== Hyaluronan/mRNA-binding protein domain-containing protein (OsJ_19323), Oryza sativa ==

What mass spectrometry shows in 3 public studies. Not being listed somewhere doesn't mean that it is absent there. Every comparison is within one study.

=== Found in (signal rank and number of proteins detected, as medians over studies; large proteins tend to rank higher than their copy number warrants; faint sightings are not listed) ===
cultured cells — no. 470 of 1900 (1 study)
leaf — no. 1000 of 7700 (2 studies, 400 to 1600)
seed — no. 1100 of 6000 (1 study)

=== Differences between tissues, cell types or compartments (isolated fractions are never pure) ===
Oryza sativa; seed vs leaf: 1.8-fold higher (n=3)